Title: Spermidine dialdehyde

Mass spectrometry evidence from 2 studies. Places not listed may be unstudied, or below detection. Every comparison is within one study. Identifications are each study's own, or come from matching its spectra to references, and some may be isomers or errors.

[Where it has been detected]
larva (Danio rerio) — 1 study
skeletal muscle (Mus musculus) — 1 study
soft tissue sarcoma (Mus musculus) — 1 study